# HSPA9 (Stress-70 protein, mitochondrial) in Macaca mulatta

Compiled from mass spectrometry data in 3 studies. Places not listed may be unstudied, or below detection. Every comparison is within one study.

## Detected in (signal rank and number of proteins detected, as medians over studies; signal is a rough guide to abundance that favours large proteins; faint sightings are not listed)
adrenal gland — #45 of 7100 (1 study)
pituitary gland — #210 of 7200 (1 study)
hypothalamus — #200 of 6100 (1 study)
duodenum — #210 of 5900 (1 study)
heart — #170 of 3300 (1 study)
superior temporal gyrus — #270 of 6000 (1 study)
frontal pole — #330 of 6000 (1 study)
liver — #300 of 4900 (1 study)
spleen — #370 of 6400 (1 study)
primary visual cortex — #220 of 1200 (1 study)
entorhinal cortex — #240 of 1300 (1 study)
fallopian tube — #630 of 6400 (1 study)
dorsolateral prefrontal cortex — #260 of 1100 (1 study)
carotid artery — #550 of 4500 (1 study)
uterus — #590 of 4800 (1 study)
thyroid gland — #620 of 5000 (1 study)

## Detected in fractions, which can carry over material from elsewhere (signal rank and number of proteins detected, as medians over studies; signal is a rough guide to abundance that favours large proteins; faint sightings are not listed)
prefrontal cortex, heat-stable fraction — #74 of 1200 (1 study)